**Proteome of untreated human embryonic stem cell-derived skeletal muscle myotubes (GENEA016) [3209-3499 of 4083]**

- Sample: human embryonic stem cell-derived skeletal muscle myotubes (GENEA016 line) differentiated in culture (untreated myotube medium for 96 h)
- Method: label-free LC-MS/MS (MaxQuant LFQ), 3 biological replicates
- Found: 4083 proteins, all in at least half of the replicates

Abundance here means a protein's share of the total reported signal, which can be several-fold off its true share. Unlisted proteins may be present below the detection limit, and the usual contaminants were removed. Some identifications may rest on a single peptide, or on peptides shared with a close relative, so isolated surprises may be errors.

| rank | gene | protein | abundance (ppm) | seen in |
| --- | --- | --- | --- | --- |
| 3209 | SMARCAD1 | SWI/SNF-related matrix-associated actin-dependent regulator of chromatin subfamily A containing DEAD/H box 1 | 14 | 3/3 |
| 3210 | CPXM1 | Probable carboxypeptidase X1 | 14 | 2/3 |
| 3211 | MRPS31 | Small ribosomal subunit protein mS31 | 14 | 2/3 |
| 3212 | FBXL8 | F-box/LRR-repeat protein 8 | 14 | 3/3 |
| 3213 | PPP6R1 | Serine/threonine-protein phosphatase 6 regulatory subunit 1 | 14 | 3/3 |
| 3214 | GOLPH3 | Golgi phosphoprotein 3 | 14 | 3/3 |
| 3215 | PGM2L1 | Glucose 1,6-bisphosphate synthase | 13 | 3/3 |
| 3216 | WASHC3 | WASH complex subunit 3 | 13 | 3/3 |
| 3217 | METTL9 | Protein-L-histidine N-pros-methyltransferase | 13 | 3/3 |
| 3218 | SIN3A | Paired amphipathic helix protein Sin3a | 13 | 3/3 |
| 3219 | NUP35 | Nucleoporin NUP35 | 13 | 3/3 |
| 3220 | MAP3K7 | Mitogen-activated protein kinase kinase kinase 7 | 13 | 3/3 |
| 3221 | MID1IP1 | Mid1-interacting protein 1 | 13 | 3/3 |
| 3222 | MTM1 | Myotubularin | 13 | 3/3 |
| 3223 | TMEM38A | Trimeric intracellular cation channel type A | 13 | 3/3 |
| 3224 | ARHGAP5 | Rho GTPase-activating protein 5 | 13 | 3/3 |
| 3225 | ASS1 | Argininosuccinate synthase | 13 | 2/3 |
| 3226 | PGPEP1 | Pyroglutamyl-peptidase 1 | 13 | 3/3 |
| 3227 | ICMT | Protein-S-isoprenylcysteine O-methyltransferase | 13 | 2/3 |
| 3228 | FAM210A | Protein FAM210A | 13 | 2/3 |
| 3229 | LSM12 | Protein LSM12 | 13 | 3/3 |
| 3230 | ABI1 | Abl interactor 1 | 13 | 3/3 |
| 3231 | PLCL1/PLCL2 | Inactive phospholipase C-like protein 1 | 13 | 3/3 |
| 3232 | HACL1 | 2-hydroxyacyl-CoA lyase 1 | 13 | 3/3 |
| 3233 | RETSAT | All-trans-retinol 13,14-reductase | 13 | 3/3 |
| 3234 | RAB5A | Ras-related protein Rab-5A | 13 | 2/3 |
| 3235 | NGLY1 | Peptide-N(4)-(N-acetyl-beta-glucosaminyl)asparagine amidase | 13 | 3/3 |
| 3236 | OSBPL10 | Oxysterol-binding protein-related protein 10 | 13 | 3/3 |
| 3237 | CRYL1 | Lambda-crystallin homolog | 13 | 2/3 |
| 3238 | DSG2 | Desmoglein-2 | 13 | 2/3 |
| 3239 | KIAA1671 | Uncharacterized protein KIAA1671 | 13 | 3/3 |
| 3240 | VPS8 | Vacuolar protein sorting-associated protein 8 homolog | 13 | 3/3 |
| 3241 | PCNT | Pericentrin | 13 | 2/3 |
| 3242 | LOXL4 | Lysyl oxidase homolog 4 | 13 | 2/3 |
| 3243 | METTL26 | Methyltransferase-like 26 | 13 | 2/3 |
| 3244 | TRMT61A | tRNA (adenine(58)-N(1))-methyltransferase catalytic subunit TRMT61A | 13 | 2/3 |
| 3245 | NDUFB3 | NADH dehydrogenase [ubiquinone] 1 beta subcomplex subunit 3 | 13 | 2/3 |
| 3246 | ZPR1 | Zinc finger protein ZPR1 | 13 | 3/3 |
| 3247 | GLT8D2 | Glycosyltransferase 8 domain-containing protein 2 | 13 | 3/3 |
| 3248 | SPG11 | Spatacsin | 13 | 3/3 |
| 3249 | ACTL6A/ACTL6B | Actin-like protein 6A | 13 | 3/3 |
| 3250 | SUMF1 | Formylglycine-generating enzyme | 13 | 3/3 |
| 3251 | ITM2B | Integral membrane protein 2B | 13 | 3/3 |
| 3252 | ABCB10 | ATP-binding cassette sub-family B member 10, mitochondrial | 13 | 3/3 |
| 3253 | NUP50 | Nuclear pore complex protein Nup50 | 13 | 3/3 |
| 3254 | GTPBP1 | GTP-binding protein 1 | 13 | 3/3 |
| 3255 | LARP4B | La-related protein 4B | 13 | 3/3 |
| 3256 | EXTL2 | Exostosin-like 2 | 13 | 3/3 |
| 3257 | DENND4C | DENN domain-containing protein 4C | 13 | 3/3 |
| 3258 | MBOAT7 | Membrane-bound acylglycerophosphatidylinositol O-acyltransferase MBOAT7 | 13 | 3/3 |
| 3259 | NAV1 | Neuron navigator 1 | 13 | 2/3 |
| 3260 | KRI1 | Protein KRI1 homolog | 13 | 3/3 |
| 3261 | PCBD2 | Pterin-4-alpha-carbinolamine dehydratase 2 | 13 | 2/3 |
| 3262 | OLFML2A | Olfactomedin-like protein 2A | 13 | 3/3 |
| 3263 | PLCD4 | 1-phosphatidylinositol 4,5-bisphosphate phosphodiesterase delta-4 | 13 | 3/3 |
| 3264 | COQ8A | Atypical kinase COQ8A, mitochondrial | 13 | 3/3 |
| 3265 | THADA | tRNA (32-2'-O)-methyltransferase regulator THADA | 13 | 3/3 |
| 3266 | EXOSC5 | Exosome complex component RRP46 | 13 | 3/3 |
| 3267 | ITFG1 | T-cell immunomodulatory protein | 13 | 3/3 |
| 3268 | WLS | Protein wntless homolog | 13 | 3/3 |
| 3269 | HSPA4L | Heat shock 70 kDa protein 4L | 13 | 3/3 |
| 3270 | MTIF2 | Translation initiation factor IF-2, mitochondrial | 13 | 2/3 |
| 3271 | RBM42 | RNA-binding protein 42 | 13 | 2/3 |
| 3272 | AMFR | E3 ubiquitin-protein ligase AMFR | 13 | 3/3 |
| 3273 | ZFYVE26 | Zinc finger FYVE domain-containing protein 26 | 13 | 3/3 |
| 3274 | AGAP3 | Arf-GAP with GTPase, ANK repeat and PH domain-containing protein 3 | 13 | 3/3 |
| 3275 | AUP1 | Lipid droplet-regulating VLDL assembly factor AUP1 | 13 | 3/3 |
| 3276 | AKAP17A | A-kinase anchor protein 17A | 13 | 3/3 |
| 3277 | TP53BP2 | Apoptosis-stimulating of p53 protein 2 | 13 | 3/3 |
| 3278 | GNB1/GNB3 | Guanine nucleotide-binding protein G(I)/G(S)/G(T) subunit beta-1 | 12 | 3/3 |
| 3279 | NEMF | Ribosome quality control complex subunit NEMF | 12 | 2/3 |
| 3280 | DDR1 | Epithelial discoidin domain-containing receptor 1 | 12 | 3/3 |
| 3281 | GDF15 | Growth/differentiation factor 15 | 12 | 3/3 |
| 3282 | SORBS1 | Sorbin and SH3 domain-containing protein 1 | 12 | 3/3 |
| 3283 | AGA | N(4)-(beta-N-acetylglucosaminyl)-L-asparaginase | 12 | 3/3 |
| 3284 | SH3KBP1 | SH3 domain-containing kinase-binding protein 1 | 12 | 3/3 |
| 3285 | GSDMD | Gasdermin-D | 12 | 3/3 |
| 3286 | GJA1 | Gap junction alpha-1 protein | 12 | 3/3 |
| 3287 | KLHL21 | Kelch-like protein 21 | 12 | 3/3 |
| 3288 | DNMT3A | DNA (cytosine-5)-methyltransferase 3A | 12 | 3/3 |
| 3289 | NDUFA7 | NADH dehydrogenase [ubiquinone] 1 alpha subcomplex subunit 7 | 12 | 3/3 |
| 3290 | PDXP | Chronophin | 12 | 2/3 |
| 3291 | EXOC5 | Exocyst complex component 5 | 12 | 3/3 |
| 3292 | RASAL2 | Ras GTPase-activating protein nGAP | 12 | 3/3 |
| 3293 | HPS3 | BLOC-2 complex member HPS3 | 12 | 2/3 |
| 3294 | SEPSECS | O-phosphoseryl-tRNA(Sec) selenium transferase | 12 | 2/3 |
| 3295 | MYMK | Protein myomaker | 12 | 3/3 |
| 3296 | KIFBP | KIF-binding protein | 12 | 2/3 |
| 3297 | CLN3 | Battenin | 12 | 2/3 |
| 3298 | LRP4 | Low-density lipoprotein receptor-related protein 4 | 12 | 3/3 |
| 3299 | ITPRID2 | Protein ITPRID2 | 12 | 2/3 |
| 3300 | ORMDL2 | ORM1-like protein 2 | 12 | 3/3 |
| 3301 | QSOX1 | Sulfhydryl oxidase 1 | 12 | 2/3 |
| 3302 | CEPT1 | Choline/ethanolaminephosphotransferase 1 | 12 | 2/3 |
| 3303 | MAD1L1 | Mitotic spindle assembly checkpoint protein MAD1 | 12 | 3/3 |
| 3304 | SDR39U1 | Epimerase family protein SDR39U1 | 12 | 3/3 |
| 3305 | CBFB | Core-binding factor subunit beta | 12 | 2/3 |
| 3306 | ANAPC5 | Anaphase-promoting complex subunit 5 | 12 | 3/3 |
| 3307 | RARS2 | Probable arginine--tRNA ligase, mitochondrial | 12 | 3/3 |
| 3308 | MTCL1 | Microtubule cross-linking factor 1 | 12 | 3/3 |
| 3309 | BNIP2/ATCAY | BCL2/adenovirus E1B 19 kDa protein-interacting protein 2 | 12 | 2/3 |
| 3310 | TIMM23/TIMM23B | Mitochondrial import inner membrane translocase subunit Tim23 | 12 | 2/3 |
| 3311 | ASAP3 | Arf-GAP with SH3 domain, ANK repeat and PH domain-containing protein 3 | 12 | 3/3 |
| 3312 | NQO2 | Ribosyldihydronicotinamide dehydrogenase [quinone] | 12 | 2/3 |
| 3313 | KIF1A | Kinesin-like protein KIF1A | 12 | 3/3 |
| 3314 | CSNK1D | Casein kinase I isoform delta | 12 | 3/3 |
| 3315 | DNMT1 | DNA (cytosine-5)-methyltransferase 1 | 12 | 3/3 |
| 3316 | HEMK2 | Methyltransferase HEMK2 | 12 | 3/3 |
| 3317 | POGLUT2 | Protein O-glucosyltransferase 2 | 12 | 3/3 |
| 3318 | NUFIP2 | FMR1-interacting protein NUFIP2 | 12 | 3/3 |
| 3319 | GTF3C2 | General transcription factor 3C polypeptide 2 | 12 | 3/3 |
| 3320 | TRUB1 | Pseudouridylate synthase TRUB1 | 12 | 3/3 |
| 3321 | KIF1B | Kinesin-like protein KIF1B | 12 | 2/3 |
| 3322 | RASA3 | Ras GTPase-activating protein 3 | 12 | 3/3 |
| 3323 | FKBP5 | Peptidyl-prolyl cis-trans isomerase FKBP5 | 12 | 3/3 |
| 3324 | MAP4K3 | Mitogen-activated protein kinase kinase kinase kinase 3 | 12 | 3/3 |
| 3325 | AGFG1/AGFG2 | Arf-GAP domain and FG repeat-containing protein 1 | 12 | 3/3 |
| 3326 | PVR | Poliovirus receptor | 12 | 3/3 |
| 3327 | MIX23 | Protein MIX23 | 12 | 3/3 |
| 3328 | PLCD3 | 1-phosphatidylinositol 4,5-bisphosphate phosphodiesterase delta-3 | 12 | 2/3 |
| 3329 | ETV6 | Transcription factor ETV6 | 12 | 3/3 |
| 3330 | MRPL50 | Large ribosomal subunit protein mL50 | 12 | 3/3 |
| 3331 | UFM1 | Ubiquitin-fold modifier 1 | 12 | 3/3 |
| 3332 | ERCC2 | General transcription and DNA repair factor IIH helicase subunit XPD | 12 | 3/3 |
| 3333 | ARID1A | AT-rich interactive domain-containing protein 1A | 12 | 3/3 |
| 3334 | ZRANB2 | Zinc finger Ran-binding domain-containing protein 2 | 12 | 2/3 |
| 3335 | TTC4 | Tetratricopeptide repeat protein 4 | 12 | 2/3 |
| 3336 | POM121 | Nuclear envelope pore membrane protein POM 121 | 12 | 3/3 |
| 3337 | GPKOW | G-patch domain and KOW motifs-containing protein | 12 | 3/3 |
| 3338 | PREB | Guanine nucleotide-exchange factor SEC12 | 12 | 3/3 |
| 3339 | ERI1 | 3'-5' exoribonuclease 1 | 12 | 2/3 |
| 3340 | SDHC | Succinate dehydrogenase cytochrome b560 subunit, mitochondrial | 12 | 2/3 |
| 3341 | EMC10 | ER membrane protein complex subunit 10 | 12 | 2/3 |
| 3342 | IRF3 | Interferon regulatory factor 3 | 12 | 2/3 |
| 3343 | SDAD1 | Protein SDA1 homolog | 12 | 3/3 |
| 3344 | GIT1 | ARF GTPase-activating protein GIT1 | 12 | 2/3 |
| 3345 | ALYREF | THO complex subunit 4 | 12 | 3/3 |
| 3346 | RAPH1 | Ras-associated and pleckstrin homology domains-containing protein 1 | 12 | 2/3 |
| 3347 | GPATCH8 | G patch domain-containing protein 8 | 12 | 3/3 |
| 3348 | YLPM1 | YLP motif-containing protein 1 | 12 | 2/3 |
| 3349 | EPN1 | Epsin-1 | 12 | 2/3 |
| 3350 | CNRIP1 | CB1 cannabinoid receptor-interacting protein 1 | 12 | 3/3 |
| 3351 | MED25 | Mediator of RNA polymerase II transcription subunit 25 | 11 | 3/3 |
| 3352 | BRD2 | Bromodomain-containing protein 2 | 11 | 3/3 |
| 3353 | NSUN5/NSUN5P2/NSUN5P1 | 28S rRNA (cytosine-C(5))-methyltransferase | 11 | 3/3 |
| 3354 | CEP97 | Centrosomal protein of 97 kDa | 11 | 3/3 |
| 3355 | POLR3A | DNA-directed RNA polymerase III subunit RPC1 | 11 | 3/3 |
| 3356 | ALCAM | CD166 antigen | 11 | 3/3 |
| 3357 | ACSS3 | Acyl-CoA synthetase short-chain family member 3, mitochondrial | 11 | 3/3 |
| 3358 | FAM118B | Protein FAM118B | 11 | 2/3 |
| 3359 | NACC1 | Nucleus accumbens-associated protein 1 | 11 | 2/3 |
| 3360 | NOL7 | U3 small nucleolar RNA-associated protein NOL7 | 11 | 2/3 |
| 3361 | DPYD | Dihydropyrimidine dehydrogenase [NADP(+)] | 11 | 3/3 |
| 3362 | TFPI2 | Tissue factor pathway inhibitor 2 | 11 | 3/3 |
| 3363 | SNX29 | Sorting nexin-29 | 11 | 3/3 |
| 3364 | UTP14A | U3 small nucleolar RNA-associated protein 14 homolog A | 11 | 3/3 |
| 3365 | ARMH3 | Armadillo-like helical domain-containing protein 3 | 11 | 3/3 |
| 3366 | RABEPK | Rab9 effector protein with kelch motifs | 11 | 3/3 |
| 3367 | SMAP1/SMAP2 | Stromal membrane-associated protein 1 | 11 | 3/3 |
| 3368 | B4GALT1 | Beta-1,4-galactosyltransferase 1 | 11 | 2/3 |
| 3369 | PRPF3 | U4/U6 small nuclear ribonucleoprotein Prp3 | 11 | 3/3 |
| 3370 | SMARCB1 | SWI/SNF-related matrix-associated actin-dependent regulator of chromatin subfamily B member 1 | 11 | 2/3 |
| 3371 | ZC3HAV1L | Zinc finger CCCH-type antiviral protein 1-like | 11 | 2/3 |
| 3372 | SPEG | Striated muscle preferentially expressed protein kinase | 11 | 3/3 |
| 3373 | TCAF2 | TRPM8 channel-associated factor 2 | 11 | 2/3 |
| 3374 | RIGI | Antiviral innate immune response receptor RIG-I | 11 | 3/3 |
| 3375 | NEK7 | Serine/threonine-protein kinase Nek7 | 11 | 2/3 |
| 3376 | FN3K | Fructosamine-3-kinase | 11 | 3/3 |
| 3377 | GABARAPL1/GABARAP | Gamma-aminobutyric acid receptor-associated protein-like 1 | 11 | 3/3 |
| 3378 | DNAJB11 | DnaJ homolog subfamily B member 11 | 11 | 3/3 |
| 3379 | PAMR1 | Inactive serine protease PAMR1 | 11 | 3/3 |
| 3380 | IGF2 | Insulin-like growth factor 2 | 11 | 3/3 |
| 3381 | EPS15 | Epidermal growth factor receptor substrate 15 | 11 | 3/3 |
| 3382 | CNOT2 | CCR4-NOT transcription complex subunit 2 | 11 | 3/3 |
| 3383 | EPB41L5 | Band 4.1-like protein 5 | 11 | 3/3 |
| 3384 | COMMD10 | COMM domain-containing protein 10 | 11 | 3/3 |
| 3385 | NRM | Nurim | 11 | 3/3 |
| 3386 | NHLRC3 | NHL repeat-containing protein 3 | 11 | 2/3 |
| 3387 | TSPO | Translocator protein | 11 | 3/3 |
| 3388 | LPCAT2 | Lysophosphatidylcholine acyltransferase 2 | 11 | 2/3 |
| 3389 | PFKFB2 | 6-phosphofructo-2-kinase/fructose-2,6-bisphosphatase 2 | 11 | 3/3 |
| 3390 | TBCK | TBC domain-containing protein kinase-like protein | 11 | 3/3 |
| 3391 | TTI2 | TELO2-interacting protein 2 | 11 | 3/3 |
| 3392 | THAP11 | THAP domain-containing protein 11 | 11 | 3/3 |
| 3393 | RANBP6 | Ran-binding protein 6 | 11 | 3/3 |
| 3394 | POLR1E | DNA-directed RNA polymerase I subunit RPA49 | 11 | 2/3 |
| 3395 | TACC1 | Transforming acidic coiled-coil-containing protein 1 | 11 | 3/3 |
| 3396 | USP32 | Ubiquitin carboxyl-terminal hydrolase 32 | 11 | 3/3 |
| 3397 | MYBPC2 | Myosin-binding protein C, fast-type | 11 | 3/3 |
| 3398 | LYN | Tyrosine-protein kinase Lyn | 11 | 3/3 |
| 3399 | YIPF6 | Protein YIPF6 | 11 | 2/3 |
| 3400 | WDR74 | WD repeat-containing protein 74 | 11 | 3/3 |
| 3401 | POGLUT1 | Protein O-glucosyltransferase 1 | 11 | 3/3 |
| 3402 | TRIP11 | Thyroid receptor-interacting protein 11 | 11 | 2/3 |
| 3403 | RPP14 | Ribonuclease P protein subunit p14 | 11 | 3/3 |
| 3404 | DAD1 | Dolichyl-diphosphooligosaccharide--protein glycosyltransferase subunit DAD1 | 11 | 2/3 |
| 3405 | REEP1/REEP2 | Receptor expression-enhancing protein 1 | 11 | 2/3 |
| 3406 | BCAR1 | Breast cancer anti-estrogen resistance protein 1 | 11 | 3/3 |
| 3407 | EOGT | EGF domain-specific O-linked N-acetylglucosamine transferase | 11 | 3/3 |
| 3408 | GPSM2 | G-protein-signaling modulator 2 | 11 | 2/3 |
| 3409 | MAEA | E3 ubiquitin-protein transferase MAEA | 11 | 3/3 |
| 3410 | CWF19L1 | CWF19-like protein 1 | 11 | 3/3 |
| 3411 | CST3 | Cystatin-C | 11 | 3/3 |
| 3412 | APAF1 | Apoptotic protease-activating factor 1 | 11 | 3/3 |
| 3413 | POLR2C | DNA-directed RNA polymerase II subunit RPB3 | 11 | 3/3 |
| 3414 | CDIPT | CDP-diacylglycerol--inositol 3-phosphatidyltransferase | 11 | 3/3 |
| 3415 | PBRM1 | Protein polybromo-1 | 11 | 3/3 |
| 3416 | GRB10 | Growth factor receptor-bound protein 10 | 11 | 3/3 |
| 3417 | GCLC | Glutamate--cysteine ligase catalytic subunit | 11 | 3/3 |
| 3418 | UBR2 | E3 ubiquitin-protein ligase UBR2 | 11 | 3/3 |
| 3419 | PHLDB2 | Pleckstrin homology-like domain family B member 2 | 11 | 3/3 |
| 3420 | SVIL | Supervillin | 11 | 3/3 |
| 3421 | CYHR1 | Cysteine and histidine-rich protein 1 | 11 | 3/3 |
| 3422 | TATDN1 | Deoxyribonuclease TATDN1 | 11 | 3/3 |
| 3423 | CDKAL1 | Threonylcarbamoyladenosine tRNA methylthiotransferase | 11 | 3/3 |
| 3424 | NBN | Nibrin | 11 | 3/3 |
| 3425 | ABR | Active breakpoint cluster region-related protein | 11 | 2/3 |
| 3426 | DYNC2H1 | Cytoplasmic dynein 2 heavy chain 1 | 11 | 3/3 |
| 3427 | BAG2 | BAG family molecular chaperone regulator 2 | 11 | 3/3 |
| 3428 | RPF1 | Ribosome production factor 1 | 11 | 3/3 |
| 3429 | TARS3 | Threonine--tRNA ligase 2, cytoplasmic | 11 | 3/3 |
| 3430 | ARIH2 | E3 ubiquitin-protein ligase ARIH2 | 11 | 3/3 |
| 3431 | UAP1 | UDP-N-acetylhexosamine pyrophosphorylase | 11 | 3/3 |
| 3432 | CNOT11 | CCR4-NOT transcription complex subunit 11 | 11 | 2/3 |
| 3433 | NUDT19 | Acyl-coenzyme A diphosphatase NUDT19 | 11 | 2/3 |
| 3434 | SUPV3L1 | ATP-dependent RNA helicase SUPV3L1, mitochondrial | 11 | 3/3 |
| 3435 | ACAD11 | Acyl-CoA dehydrogenase family member 11 | 10 | 3/3 |
| 3436 | CUL4B | Cullin-4B | 10 | 2/3 |
| 3437 | SELENOH | Selenoprotein H | 10 | 2/3 |
| 3438 | QSOX2 | Sulfhydryl oxidase 2 | 10 | 2/3 |
| 3439 | LMOD2 | Leiomodin-2 | 10 | 3/3 |
| 3440 | TSC22D4 | TSC22 domain family protein 4 | 10 | 2/3 |
| 3441 | MRPS24 | Small ribosomal subunit protein uS3m | 10 | 3/3 |
| 3442 | AP5S1 | AP-5 complex subunit sigma-1 | 10 | 3/3 |
| 3443 | CPS1 | Carbamoyl-phosphate synthase [ammonia], mitochondrial | 10 | 3/3 |
| 3444 | CORO2B | Coronin-2B | 10 | 3/3 |
| 3445 | CNOT10 | CCR4-NOT transcription complex subunit 10 | 10 | 3/3 |
| 3446 | RALGAPB | Ral GTPase-activating protein subunit beta | 10 | 3/3 |
| 3447 | TIMM13 | Mitochondrial import inner membrane translocase subunit Tim13 | 10 | 2/3 |
| 3448 | ANKRD17 | Ankyrin repeat domain-containing protein 17 | 10 | 3/3 |
| 3449 | DHX16 | Pre-mRNA-splicing factor ATP-dependent RNA helicase DHX16 | 10 | 3/3 |
| 3450 | TTC17 | Tetratricopeptide repeat protein 17 | 10 | 3/3 |
| 3451 | ZNHIT2 | Zinc finger HIT domain-containing protein 2 | 10 | 3/3 |
| 3452 | GTF2F1 | General transcription factor IIF subunit 1 | 10 | 2/3 |
| 3453 | PDZD11 | PDZ domain-containing protein 11 | 10 | 2/3 |
| 3454 | HSPA12A | Heat shock 70 kDa protein 12A | 10 | 3/3 |
| 3455 | FCSK | L-fucose kinase | 10 | 3/3 |
| 3456 | PRMT3 | Protein arginine N-methyltransferase 3 | 10 | 3/3 |
| 3457 | LBR | Delta(14)-sterol reductase LBR | 10 | 3/3 |
| 3458 | CHRAC1 | Chromatin accessibility complex protein 1 | 10 | 3/3 |
| 3459 | DNAAF10 | Dynein axonemal assembly factor 10 | 10 | 3/3 |
| 3460 | SPECC1 | Cytospin-B | 10 | 3/3 |
| 3461 | MTMR14 | Phosphatidylinositol-3,5-bisphosphate 3-phosphatase MTMR14 | 10 | 3/3 |
| 3462 | DSP | Desmoplakin | 10 | 3/3 |
| 3463 | ENOPH1 | Enolase-phosphatase E1 | 10 | 3/3 |
| 3464 | PHKA2 | Phosphorylase b kinase regulatory subunit alpha, liver isoform | 10 | 2/3 |
| 3465 | TMLHE | Trimethyllysine dioxygenase, mitochondrial | 10 | 3/3 |
| 3466 | ATXN2 | Ataxin-2 | 10 | 2/3 |
| 3467 | RFC1 | Replication factor C subunit 1 | 10 | 2/3 |
| 3468 | COMMD3 | COMM domain-containing protein 3 | 10 | 2/3 |
| 3469 | MICOS13 | MICOS complex subunit MIC13 | 10 | 3/3 |
| 3470 | AVL9 | Late secretory pathway protein AVL9 homolog | 10 | 2/3 |
| 3471 | INTS7 | Integrator complex subunit 7 | 10 | 3/3 |
| 3472 | HSBP1 | Heat shock factor-binding protein 1 | 10 | 2/3 |
| 3473 | DHX32 | Putative pre-mRNA-splicing factor ATP-dependent RNA helicase DHX32 | 10 | 2/3 |
| 3474 | FMR1 | Fragile X messenger ribonucleoprotein 1 | 10 | 2/3 |
| 3475 | DYNLT1 | Dynein light chain Tctex-type 1 | 10 | 2/3 |
| 3476 | SHTN1 | Shootin-1 | 10 | 3/3 |
| 3477 | GPHN | Gephyrin | 10 | 3/3 |
| 3478 | WDFY2 | WD repeat and FYVE domain-containing protein 2 | 10 | 3/3 |
| 3479 | PPM1G | Protein phosphatase 1G | 10 | 2/3 |
| 3480 | ZNF579 | Zinc finger protein 579 | 9.9 | 2/3 |
| 3481 | CDC42EP3 | Cdc42 effector protein 3 | 9.9 | 2/3 |
| 3482 | ANKS1A | Ankyrin repeat and SAM domain-containing protein 1A | 9.9 | 2/3 |
| 3483 | MCCC1 | Methylcrotonoyl-CoA carboxylase subunit alpha, mitochondrial | 9.9 | 3/3 |
| 3484 | TOP2A | DNA topoisomerase 2-alpha | 9.9 | 3/3 |
| 3485 | PSMB4 | Proteasome subunit beta type-4 | 9.8 | 2/3 |
| 3486 | JPH2 | Junctophilin-2 | 9.8 | 3/3 |
| 3487 | IQGAP3 | Ras GTPase-activating-like protein IQGAP3 | 9.8 | 3/3 |
| 3488 | CASP6 | Caspase-6 | 9.8 | 3/3 |
| 3489 | NOL10 | Nucleolar protein 10 | 9.8 | 3/3 |
| 3490 | SPHK1 | Sphingosine kinase 1 | 9.8 | 3/3 |
| 3491 | BICD2/BICD1 | Protein bicaudal D homolog 2 | 9.8 | 3/3 |
| 3492 | URI1 | Unconventional prefoldin RPB5 interactor 1 | 9.7 | 3/3 |
| 3493 | FNTB | Protein farnesyltransferase subunit beta | 9.7 | 2/3 |
| 3494 | ATP6V1D | V-type proton ATPase subunit D | 9.7 | 3/3 |
| 3495 | TRAPPC2B/TRAPPC2 | Trafficking protein particle complex subunit 2B | 9.7 | 2/3 |
| 3496 | MICALL1 | MICAL-like protein 1 | 9.7 | 3/3 |
| 3497 | USP25 | Ubiquitin carboxyl-terminal hydrolase 25 | 9.7 | 3/3 |
| 3498 | VPS4A | Vacuolar protein sorting-associated protein 4A | 9.6 | 3/3 |
| 3499 | PTOV1 | Prostate tumor-overexpressed gene 1 protein | 9.6 | 3/3 |